== Protein abundance in human skeletal muscle from multi-organ donors (rows 1–339 of 1358) ==

Skeletal muscle was sampled from brain-dead multi-organ donors with or without type 2 diabetes, and the samples are combined here. Skeletal muscle takes up most of the glucose that is cleared from blood after a meal under the control of insulin, and it becomes insulin resistant in type 2 diabetes.

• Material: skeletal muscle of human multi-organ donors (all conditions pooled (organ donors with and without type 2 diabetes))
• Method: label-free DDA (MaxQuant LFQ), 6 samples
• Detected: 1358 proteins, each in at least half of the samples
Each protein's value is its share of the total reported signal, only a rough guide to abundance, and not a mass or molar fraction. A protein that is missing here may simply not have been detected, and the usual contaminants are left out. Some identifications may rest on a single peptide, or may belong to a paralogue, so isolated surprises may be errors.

MYH1 (Myosin-1): 11%; TTN (Titin): 10%; ACTA1 (Actin, alpha skeletal muscle): 6.7%; MYH7 (Myosin-7): 5.6%; MYH2 (Myosin-2): 4%; CKM (Creatine kinase M-type): 3.5%; MB (Myoglobin): 3.4%; GAPDH (Glyceraldehyde-3-phosphate dehydrogenase): 2.6%; TPM2 (Tropomyosin beta chain): 2.5%; HBB (Hemoglobin subunit beta): 2.3%; ALDOA (Fructose-bisphosphate aldolase A): 2.3%; ACTN2 (Alpha-actinin-2): 2.2%; CA3 (Carbonic anhydrase 3): 2%; HBA1 (Hemoglobin subunit alpha): 2%; MYL1 (Myosin light chain 1/3, skeletal muscle isoform): 1.8%; FLNC (Filamin-C): 1.8%; NEB (Nebulin): 1.2%; PYGM (Glycogen phosphorylase, muscle form): 1.1%.
MYL3 (Myosin light chain 3): 1.1%; TNNT1 (Troponin T, slow skeletal muscle): 1.1%; TNNT3 (Troponin T, fast skeletal muscle): 0.98%; TPM1 (Tropomyosin alpha-1 chain): 0.93%; MYL2 (Myosin regulatory light chain 2, ventricular/cardiac muscle isoform): 0.91%; ENO3 (Beta-enolase): 0.9%; MYBPC1 (Myosin-binding protein C, slow-type): 0.85%; CASQ1 (Calsequestrin-1): 0.78%; FHL1 (Four and a half LIM domains protein 1): 0.75%; TPI1 (Triosephosphate isomerase): 0.73%; ALB (Albumin): 0.69%; MYOM2 (Myomesin-2): 0.68%; CRYAB (Alpha-crystallin B chain): 0.67%; PKM (Pyruvate kinase PKM): 0.62%; TNNI2 (Troponin I, fast skeletal muscle): 0.46%; ACTN3 (Alpha-actinin-3): 0.45%; ATP2A1 (Sarcoplasmic/endoplasmic reticulum calcium ATPase 1): 0.45%; HSPB1 (Heat shock protein beta-1): 0.44%.
HSPB6 (Heat shock protein beta-6): 0.41%; TPM3 (Tropomyosin alpha-3 chain): 0.39%; TNNI1 (Troponin I, slow skeletal muscle): 0.37%; DES (Desmin): 0.35%; PGAM2 (Phosphoglycerate mutase 2): 0.34%; MYOM1 (Myomesin-1): 0.34%; LDB3 (LIM domain-binding protein 3): 0.33%; LDHA (L-lactate dehydrogenase A chain): 0.32%; AK1 (Adenylate kinase isoenzyme 1): 0.31%; PDLIM5 (PDZ and LIM domain protein 5): 0.31%; PGK1 (Phosphoglycerate kinase 1): 0.31%; TNNC2 (Troponin C, skeletal muscle): 0.26%; PFKM (ATP-dependent 6-phosphofructokinase, muscle type): 0.25%; PGM1 (Phosphoglucomutase-1): 0.22%; PDLIM3 (PDZ and LIM domain protein 3): 0.22%; MYL6B (Myosin light chain 6B): 0.21%; ATP5F1B (ATP synthase F(1) complex subunit beta, mitochondrial): 0.2%; PLEC (Plectin): 0.2%.
MYBPC2 (Myosin-binding protein C, fast-type): 0.2%; ANKRD2 (Ankyrin repeat domain-containing protein 2): 0.18%; MYOZ1 (Myozenin-1): 0.18%; HSPA1B/HSPA1A (Heat shock 70 kDa protein 1B): 0.16%; AGL (Glycogen debranching enzyme): 0.16%; MYH4 (Myosin-4): 0.15%; LGALS1 (Galectin-1): 0.14%; GPI (Glucose-6-phosphate isomerase): 0.14%; ENO1 (Alpha-enolase): 0.14%; HSPA8 (Heat shock cognate 71 kDa protein): 0.14%; ATP2A2 (Sarcoplasmic/endoplasmic reticulum calcium ATPase 2): 0.13%; SLC25A4 (ADP/ATP translocase 1): 0.13%; MYOT (Myotilin): 0.13%; ACO2 (Aconitate hydratase, mitochondrial): 0.13%; KLHL41 (Kelch-like protein 41): 0.12%; BIN1 (Myc box-dependent-interacting protein 1): 0.12%; TRIM72 (Tripartite motif-containing protein 72): 0.12%; S100A1 (Protein S100-A1): 0.12%.
CKMT2 (Creatine kinase S-type, mitochondrial): 0.12%; SERPINA1 (Alpha-1-antitrypsin): 0.11%; ATP5F1A (ATP synthase F(1) complex subunit alpha, mitochondrial): 0.11%; OBSCN (Obscurin): 0.11%; EEF1A1/EEF1A1P5 (Elongation factor 1-alpha 1): 0.11%; RYR1 (Ryanodine receptor 1): 0.11%; RAD23B (UV excision repair protein RAD23 homolog B): 0.11%; PRDX6 (Peroxiredoxin-6): 0.11%; MYH13 (Myosin-13): 0.11%; MDH2 (Malate dehydrogenase, mitochondrial): 0.11%; MYH3 (Myosin-3): 0.1%; EEF1A2 (Elongation factor 1-alpha 2): 0.1%; AKR1B1 (Aldo-keto reductase family 1 member B1): 0.098%; GPD1 (Glycerol-3-phosphate dehydrogenase [NAD(+)], cytoplasmic): 0.096%; IDH2 (Isocitrate dehydrogenase [NADP], mitochondrial): 0.095%; VIM (Vimentin): 0.094%; TPM4: 0.093%, seen in 5 of 6; PEBP1 (Phosphatidylethanolamine-binding protein 1): 0.086%.
MYOM3 (Myomesin-3): 0.085%; CALM3/CALM2/CALM1 (Calmodulin-3): 0.084%; FABP3 (Fatty acid-binding protein, heart): 0.082%; PRDX2 (Peroxiredoxin-2): 0.079%; TNNC1 (Troponin C, slow skeletal and cardiac muscles): 0.079%; APOBEC2 (C->U-editing enzyme APOBEC-2): 0.076%; SOD1 (Superoxide dismutase [Cu-Zn]): 0.074%; GOT1 (Aspartate aminotransferase, cytoplasmic): 0.074%; TUBB4B (Tubulin beta-4B chain): 0.074%; MDH1 (Malate dehydrogenase, cytoplasmic): 0.073%; ANXA6 (Annexin A6): 0.072%; HSP90AB1 (Heat shock protein HSP 90-beta): 0.069%; ACTG1 (Actin, cytoplasmic 2): 0.069%; RPS27A (Ubiquitin-ribosomal protein eS31 fusion protein): 0.068%; UGP2 (UTP--glucose-1-phosphate uridylyltransferase): 0.067%; CSRP3 (Cysteine and glycine-rich protein 3): 0.066%; SRL (Sarcalumenin): 0.066%; PRDX1 (Peroxiredoxin-1): 0.065%.
SOD2 (Superoxide dismutase [Mn], mitochondrial): 0.063%; MYL5 (Myosin light chain 5): 0.06%; GSTM2 (Glutathione S-transferase Mu 2): 0.054%; ACTBL2 (Beta-actin-like protein 2): 0.053%; CFL2 (Cofilin-2): 0.053%; H2BC14/H2BC15/H2BC9/… (Histone H2B type 1-M): 0.053%; TUBA1B (Tubulin alpha-1B chain): 0.052%; HADHA (Trifunctional enzyme subunit alpha, mitochondrial): 0.051%; YWHAE (14-3-3 protein epsilon): 0.051%; FBP2 (Fructose-1,6-bisphosphatase isozyme 2): 0.051%; PARK7 (Parkinson disease protein 7): 0.051%; H4C1 (Histone H4): 0.05%; SYNPO2 (Synaptopodin-2): 0.05%; DMD (Dystrophin): 0.048%; XIRP1 (Xin actin-binding repeat-containing protein 1): 0.047%; IGHG1 (Immunoglobulin heavy constant gamma 1): 0.046%; UQCRC1 (Cytochrome b-c1 complex subunit 1, mitochondrial): 0.045%; UQCRC2 (Cytochrome b-c1 complex subunit 2, mitochondrial): 0.044%.
H3-3A (Histone H3.3): 0.043%; P4HB (Protein disulfide-isomerase): 0.043%; RTN4 (Reticulon-4): 0.043%; GYG1 (Glycogenin-1): 0.042%; CA2 (Carbonic anhydrase 2): 0.042%; ANXA2/ANXA2P2 (Annexin A2): 0.042%; SYNM (Synemin): 0.042%; HSPB7 (Heat shock protein beta-7): 0.04%; APOA1 (Apolipoprotein A-I): 0.04%; COL6A3 (Collagen alpha-3(VI) chain): 0.039%; COX4I1 (Cytochrome c oxidase subunit 4 isoform 1, mitochondrial): 0.038%; TCAP (Telethonin): 0.037%; SMYD1 (Histone-lysine N-methyltransferase SMYD1): 0.036%; LMNA (Prelamin-A/C): 0.036%; TF (Serotransferrin): 0.036%; PADI2 (Protein-arginine deiminase type-2): 0.034%; YWHAG (14-3-3 protein gamma): 0.034%; EEF2 (Elongation factor 2): 0.034%.
TMOD4 (Tropomodulin-4): 0.033%; HSP90AA1 (Heat shock protein HSP 90-alpha): 0.033%; GOT2 (Aspartate aminotransferase, mitochondrial): 0.033%; RTN2 (Reticulon-2): 0.032%; AHNAK (Neuroblast differentiation-associated protein AHNAK): 0.032%; CAPZA2 (F-actin-capping protein subunit alpha-2): 0.032%; CS (Citrate synthase, mitochondrial): 0.032%; FGA (Fibrinogen alpha chain): 0.031%; ACADVL (Very long-chain specific acyl-CoA dehydrogenase, mitochondrial): 0.031%; BLVRB (Flavin reductase (NADPH)): 0.031%; FHL3 (Four and a half LIM domains protein 3): 0.03%; HINT1 (Adenosine 5'-monophosphoramidase HINT1): 0.03%; VDAC1 (Non-selective voltage-gated ion channel VDAC1): 0.03%; LMCD1 (LIM and cysteine-rich domains protein 1): 0.03%; MYH6 (Myosin-6): 0.03%; CYB5R1 (NADH-cytochrome b5 reductase 1): 0.03%; XIRP2 (Xin actin-binding repeat-containing protein 2): 0.029%; VCP (Transitional endoplasmic reticulum ATPase): 0.029%.
SPTB (Spectrin beta chain, erythrocytic): 0.029%; H2AC20/H2AC18 (Histone H2A type 2-C): 0.028%; DCN (Decorin): 0.028%; PSMC1 (26S proteasome regulatory subunit 4): 0.028%; BAG3 (BAG family molecular chaperone regulator 3): 0.028%; COX5A (Cytochrome c oxidase subunit 5A, mitochondrial): 0.027%; HBD (Hemoglobin subunit delta): 0.027%; MYH9 (Myosin-9): 0.027%; AMPD1 (AMP deaminase 1): 0.027%; NPEPPS (Puromycin-sensitive aminopeptidase): 0.026%; FLNA (Filamin-A): 0.026%; PRDX3 (Thioredoxin-dependent peroxide reductase, mitochondrial): 0.026%; ADSS1 (Adenylosuccinate synthetase isozyme 1): 0.025%; NDRG2 (Protein NDRG2): 0.025%; FGG (Fibrinogen gamma chain): 0.025%; GYS1 (Glycogen [starch] synthase, muscle): 0.025%; CA1 (Carbonic anhydrase 1): 0.025%; CALR (Calreticulin): 0.025%.
GATD3 (Glutamine amidotransferase-like class 1 domain-containing protein 3, mitochondrial): 0.024%; CASQ2 (Calsequestrin-2): 0.024%; NRAP (Nebulin-related-anchoring protein): 0.024%; S100A9 (Protein S100-A9): 0.024%, seen in 5 of 6; EPHX1 (Epoxide hydrolase 1): 0.024%; PDLIM7 (PDZ and LIM domain protein 7): 0.024%; PPP2R1A (Serine/threonine-protein phosphatase 2A 65 kDa regulatory subunit A alpha isoform): 0.023%; LUM (Lumican): 0.023%; HADH (Hydroxyacyl-coenzyme A dehydrogenase, mitochondrial): 0.023%; WDR1 (WD repeat-containing protein 1): 0.023%; MGST3 (Glutathione S-transferase 3, mitochondrial): 0.023%; EIF5A/EIF5AL1 (Eukaryotic translation initiation factor 5A-1): 0.023%; SDHA (Succinate dehydrogenase [ubiquinone] flavoprotein subunit, mitochondrial): 0.023%; HSPB2 (Heat shock protein beta-2): 0.023%; FTH1 (Ferritin heavy chain): 0.022%; ESD (S-formylglutathione hydrolase): 0.022%; CYB5R3 (NADH-cytochrome b5 reductase 3): 0.022%; COL6A1 (Collagen alpha-1(VI) chain): 0.022%.
FGB (Fibrinogen beta chain): 0.022%; HSPA2 (Heat shock-related 70 kDa protein 2): 0.022%; HADHB (Trifunctional enzyme subunit beta, mitochondrial): 0.021%; HSPA5 (Endoplasmic reticulum chaperone BiP): 0.021%; PACSIN3 (Protein kinase C and casein kinase substrate in neurons protein 3): 0.021%; VCL (Vinculin): 0.021%; OGDH (2-oxoglutarate dehydrogenase complex component E1): 0.021%; MYLK2 (Myosin light chain kinase 2, skeletal/cardiac muscle): 0.021%; SPTBN1 (Spectrin beta chain, non-erythrocytic 1): 0.021%; S100A8 (Protein S100-A8): 0.021%; IMMT (MICOS complex subunit MIC60): 0.02%; ACAT1 (Acetyl-CoA acetyltransferase, mitochondrial): 0.02%; ACTN1 (Alpha-actinin-1): 0.02%; NIPSNAP2 (Protein NipSnap homolog 2): 0.019%; RPS12 (Small ribosomal subunit protein eS12): 0.019%; SELENBP1 (Methanethiol oxidase): 0.019%; PCMT1 (Protein-L-isoaspartate(D-aspartate) O-methyltransferase): 0.019%; DLD (Dihydrolipoyl dehydrogenase, mitochondrial): 0.018%.
CMBL (Carboxymethylenebutenolidase homolog): 0.018%; ANXA5 (Annexin A5): 0.018%; CAVIN1 (Caveolae-associated protein 1): 0.018%; GLO1 (Lactoylglutathione lyase): 0.018%; DYSF (Dysferlin): 0.018%; MYOZ2 (Myozenin-2): 0.018%; HAGH (Hydroxyacylglutathione hydrolase, mitochondrial): 0.017%; FN1 (Fibronectin): 0.017%; FH (Fumarate hydratase, mitochondrial): 0.017%; CAT (Catalase): 0.017%; FKBP3 (Peptidyl-prolyl cis-trans isomerase FKBP3): 0.017%; GDI2 (Rab GDP dissociation inhibitor beta): 0.017%; A2M (Alpha-2-macroglobulin): 0.017%; CAPZB (F-actin-capping protein subunit beta): 0.017%; HNRNPA2B1 (Heterogeneous nuclear ribonucleoproteins A2/B1): 0.017%; VDAC2 (Non-selective voltage-gated ion channel VDAC2): 0.016%; SLC4A1 (Band 3 anion transport protein): 0.016%; HSPD1 (60 kDa heat shock protein, mitochondrial): 0.016%.
ECHS1 (Enoyl-CoA hydratase, mitochondrial): 0.016%; UBA1 (Ubiquitin-like modifier-activating enzyme 1): 0.016%; IGKC (Immunoglobulin kappa constant): 0.016%; LMO7 (LIM domain only protein 7): 0.015%; PRELP (Prolargin): 0.015%; ADH1B (All-trans-retinol dehydrogenase [NAD(+)] ADH1B): 0.015%; OGN (Mimecan): 0.015%; EHD2 (EH domain-containing protein 2): 0.015%; ACTN4 (Alpha-actinin-4): 0.015%; ATP5PD (ATP synthase peripheral stalk subunit d, mitochondrial): 0.015%; UBE2N (Ubiquitin-conjugating enzyme E2 N): 0.015%; NDUFS1 (NADH-ubiquinone oxidoreductase 75 kDa subunit, mitochondrial): 0.015%; JSRP1 (Junctional sarcoplasmic reticulum protein 1): 0.015%; CAP2 (Adenylyl cyclase-associated protein 2): 0.015%; ATP5F1C (ATP synthase F(1) complex subunit gamma, mitochondrial): 0.015%; DPYSL3 (Dihydropyrimidinase-related protein 3): 0.015%; MAP4 (Microtubule-associated protein): 0.014%; CSTB (Cystatin-B): 0.014%.
KLHL40 (Kelch-like protein 40): 0.014%; EEF1G (Elongation factor 1-gamma): 0.014%; CYC1 (Cytochrome c1, heme protein, mitochondrial): 0.014%; HSPA9 (Stress-70 protein, mitochondrial): 0.014%; TUFM (Elongation factor Tu, mitochondrial): 0.014%; PREP (Prolyl endopeptidase): 0.014%; ATP5PB (ATP synthase peripheral stalk subunit b, mitochondrial): 0.014%; MACROD1 (ADP-ribose glycohydrolase MACROD1): 0.014%; VDAC3 (Non-selective voltage-gated ion channel VDAC3): 0.013%; SAA4 (Serum amyloid A-4 protein): 0.013%, seen in 5 of 6; COQ9 (Ubiquinone biosynthesis protein COQ9, mitochondrial): 0.013%; HRC (Sarcoplasmic reticulum histidine-rich calcium-binding protein): 0.013%; CRAT (Carnitine O-acetyltransferase): 0.013%; GSN (Gelsolin): 0.013%; COL6A2 (Collagen alpha-2(VI) chain): 0.013%; AK3 (GTP:AMP phosphotransferase AK3, mitochondrial): 0.013%; CYCS (Cytochrome c): 0.013%; CALD1 (Caldesmon): 0.013%.
NME2 (Nucleoside diphosphate kinase B): 0.012%; KPNB1 (Importin subunit beta-1): 0.012%; DYNC1H1 (Cytoplasmic dynein 1 heavy chain 1): 0.012%; CAPN3 (Calpain-3): 0.012%; ALDH1A1 (Aldehyde dehydrogenase 1A1): 0.012%; ALDOC (Fructose-bisphosphate aldolase C): 0.012%; EIF4A2 (Eukaryotic initiation factor 4A-II): 0.012%; TRDN (Triadin): 0.012%; ATP1A2 (Sodium/potassium-transporting ATPase subunit alpha-2): 0.012%; SYPL2 (Synaptophysin-like protein 2): 0.012%; BANF1 (Barrier-to-autointegration factor): 0.012%; TPT1 (Translationally-controlled tumor protein): 0.012%; DBI (Acyl-CoA-binding protein): 0.012%; ADPRHL1 (Inactive ADP-ribosyltransferase ARH2): 0.012%; STIP1 (Stress-induced-phosphoprotein 1): 0.012%; HP (Haptoglobin): 0.012%; ETFA (Electron transfer flavoprotein subunit alpha, mitochondrial): 0.012%; ORM1 (Alpha-1-acid glycoprotein 1): 0.012%.
GSTM3 (Glutathione S-transferase Mu 3): 0.011%; SH3BGR (SH3 domain-binding glutamic acid-rich protein): 0.011%; PRKACA (cAMP-dependent protein kinase catalytic subunit alpha): 0.011%; PHB1 (Prohibitin 1): 0.011%; SPTAN1 (Spectrin alpha chain, non-erythrocytic 1): 0.011%; GPD1L (Glycerol-3-phosphate dehydrogenase 1-like protein): 0.011%; ACSL1 (Long-chain-fatty-acid--CoA ligase 1): 0.011%; HHATL (Protein-cysteine N-palmitoyltransferase HHAT-like protein): 0.011%; C3 (Complement C3): 0.011%; SPTA1 (Spectrin alpha chain, erythrocytic 1): 0.011%, seen in 4 of 6; CANX (Calnexin): 0.011%; PDHB (Pyruvate dehydrogenase E1 component subunit beta, mitochondrial): 0.01%; UQCRB (Cytochrome b-c1 complex subunit 7): 0.01%; ANKRD1 (Ankyrin repeat domain-containing protein 1): 0.01%; PDHA1 (Pyruvate dehydrogenase E1 component subunit alpha, somatic form, mitochondrial): 0.01%; SLC25A12 (Electrogenic aspartate/glutamate antiporter SLC25A12, mitochondrial): 0.01%; AAMDC (Mth938 domain-containing protein): 0.0098%; PRKAR2A (cAMP-dependent protein kinase type II-alpha regulatory subunit): 0.0098%.
UBE2L3/UBE2L5 (Ubiquitin-conjugating enzyme E2 L3): 0.0098%; SLC25A3 (Solute carrier family 25 member 3): 0.0097%; RAN (GTP-binding nuclear protein Ran): 0.0095%; OLA1 (Obg-like ATPase 1): 0.0094%; MT-CO2 (Cytochrome c oxidase subunit 2): 0.0094%; ACTC1 (Actin, alpha cardiac muscle 1): 0.0093%; DCTN2 (Dynactin subunit 2): 0.0092%; EZR (Ezrin): 0.0091%; ADSL (Adenylosuccinate lyase): 0.0091%; PRKAR1A (cAMP-dependent protein kinase type I-alpha regulatory subunit): 0.0091%; ATP5IF1 (ATPase inhibitor, mitochondrial): 0.0091%; PHPT1 (14 kDa phosphohistidine phosphatase): 0.0091%; GANAB (Neutral alpha-glucosidase AB): 0.0091%; CAMK2D (Calcium/calmodulin-dependent protein kinase type II subunit delta): 0.0091%; PPIA (Peptidyl-prolyl cis-trans isomerase A): 0.0091%; SUCLA2 (Succinate--CoA ligase [ADP-forming] subunit beta, mitochondrial): 0.0091%; IDI2 (Isopentenyl-diphosphate delta-isomerase 2): 0.009%; ACOT2/ACOT1 (Acyl-coenzyme A thioesterase 2, mitochondrial): 0.009%.
COL1A2 (Collagen alpha-2(I) chain): 0.0089%; COX5B (Cytochrome c oxidase subunit 5B, mitochondrial): 0.0089%; CISD1 (CDGSH iron-sulfur domain-containing protein 1): 0.0089%; EEF1D (Elongation factor 1-delta): 0.0089%; TMOD1 (Tropomodulin-1): 0.0089%; IGHG2 (Immunoglobulin heavy constant gamma 2): 0.0089%, seen in 5 of 6; PLIN4 (Perilipin-4): 0.0088%; HSPG2 (Basement membrane-specific heparan sulfate proteoglycan core protein): 0.0087%; UQCRFS1/UQCRFS1P1 (Cytochrome b-c1 complex subunit Rieske, mitochondrial): 0.0085%; VAPA (Vesicle-associated membrane protein-associated protein A): 0.0085%; SUCLG1 (Succinate--CoA ligase [ADP/GDP-forming] subunit alpha, mitochondrial): 0.0085%; TXN (Thioredoxin): 0.0084%; DECR1 (2,4-dienoyl-CoA reductase [(3E)-enoyl-CoA-producing], mitochondrial): 0.0084%; RPLP2 (Large ribosomal subunit protein P2): 0.0083%; GBE1 (1,4-alpha-glucan-branching enzyme): 0.0083%.

The sarcomere dominates. Myosin heavy chains of both fast (MYH1, MYH2) and slow (MYH7) fibres appear together with titin, skeletal actin and the fast and slow troponins, so the samples contain a mix of fibre types. Glycolytic enzymes, creatine kinase and myoglobin are also abundant, and hemoglobin and albumin come from blood in the tissue.